## A0A0D9RNN8 (Uncharacterized protein) in Chlorocebus sabaeus

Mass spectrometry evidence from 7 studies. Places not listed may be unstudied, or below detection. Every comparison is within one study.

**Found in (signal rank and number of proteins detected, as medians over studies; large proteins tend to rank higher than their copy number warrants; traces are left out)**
  COS-7 cells; rank 190 of 7900 (1 study)
  Vero E6 cells (Chlorocebus sabaeus with Severe acute respiratory syndrome coronavirus 2); rank 640 of 2000 (6 studies, 430 to 3800)
  Vero E6 cells; rank 2700 of 6100 (1 study)

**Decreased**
  Vero E6 African green monkey kidney cells; SARS-CoV-2 infection (24 h) vs mock: 1.6× (n=3)